Rattus norvegicus Tmod2 (Tropomodulin-2)

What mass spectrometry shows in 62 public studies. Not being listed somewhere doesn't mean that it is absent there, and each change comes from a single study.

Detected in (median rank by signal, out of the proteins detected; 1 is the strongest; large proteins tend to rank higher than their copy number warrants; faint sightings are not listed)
* medial prefrontal cortex | no. 200 of 4500 (1 study)
* visual cortex | no. 160 of 1900 (1 study)
* nucleus accumbens | no. 320 of 5900 (2 studies, 160 to 480)
* glomerulus | no. 380 of 6200 (1 study)
* medial amygdala | no. 450 of 4500 (1 study)
* hippocampus | no. 530 of 4000 (11 studies, middle half 410 to 560)
* spinal dorsal horn | no. 360 of 1700 (1 study)
* neocortex | no. 550 of 3300 (1 study)
* cortical neurons | no. 560 of 3300 (2 studies, 510 to 620)
* lateral septum | no. 610 of 3800 (1 study)
* muscle | no. 390 of 1400 (1 study)
* brain | no. 650 of 3200 (9 studies, middle half 560 to 790)
* spinal cord | no. 990 of 5500 (4 studies, 610 to 1900)
* cerebellum molecular layer | no. 950 of 5100 (1 study)
* frontal cortex | no. 1100 of 5800 (2 studies, 500 to 1700)
* cerebellar white matter | no. 1100 of 4900 (1 study)
* cerebral cortex | no. 1100 of 3900 (1 study)
* neurointermediate lobe of pituitary | no. 1600 of 7400 (2 studies, 1400 to 1700)
* lung | no. 1500 of 5100 (3 studies, 1400 to 6100)
* trigeminal ganglion | no. 1500 of 4800 (1 study)
* INS-1 832/13 cells | no. 1200 of 3200 (1 study)
* kidney | no. 1500 of 5100 (4 studies, 580 to 4500)
* kidney tubules | no. 1800 of 5900 (1 study)
* oligodendrocyte precursor cells | no. 1500 of 3400 (1 study)
* spleen | no. 1500 of 2600 (1 study)
* cultured neuronal cells | no. 2300 of 6300 (1 study)
* heart | no. 2100 of 4300 (6 studies, 280 to 3600)
* INS-1E cells | no. 3400 of 10000 (1 study)
* submandibular gland | no. 2700 of 4700 (1 study)
* PC12 cells | no. 2400 of 3600 (1 study)
* cardiomyocytes | no. 2900 of 4700 (2 studies, 2700 to 3000)
* heart primordium | no. 3600 of 7200 (1 study)
* primitive heart tube | no. 4200 of 7100 (1 study)

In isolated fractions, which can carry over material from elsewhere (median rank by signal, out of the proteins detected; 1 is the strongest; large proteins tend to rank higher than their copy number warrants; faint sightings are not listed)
* forebrain, postsynaptic density lattice | no. 59 of 360 (1 study)
* frontal cortex, synaptosomes | no. 440 of 6700 (1 study)
* cultured neurons, membranes | no. 300 of 2300 (1 study)
* hippocampus, synaptoneurosomes | no. 520 of 3800 (1 study)
* INS-1E cells, nucleus | no. 970 of 9300 (1 study)
* striatum, membranes | no. 530 of 2400 (1 study)
* prefrontal cortex, synaptosomes | no. 520 of 1800 (1 study)

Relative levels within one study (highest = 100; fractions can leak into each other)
* brain 100, spleen 27, lung 22, kidney 14, down to testis 13
* lung 100, testis 14, kidney 5
* fractions of INS-1E cells: nucleus 100, cytoplasm 15, whole 12, membranes 3

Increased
* rat PC12 cells (total cell lysate); ATG5 knockout vs wild type: 1.6-fold (n=3)

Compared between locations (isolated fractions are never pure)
* Rattus norvegicus; brain vs liver: quantified only in brain (n=3)
* Rattus norvegicus INS-1E cells; membrane fraction vs total lysate: 5.6-fold lower (n=3)
* Rattus norvegicus INS-1E cells; nucleus vs total lysate: 7.5-fold higher (n=3)
* Rattus norvegicus; tubules vs glomeruli, after ex vivo perifusion: 9.9-fold lower (n=3)
* Rattus norvegicus; liver vs brain: quantified only in brain (n=8, technical repeats)
* Rattus norvegicus; lung vs kidney: 19-fold higher (n=4)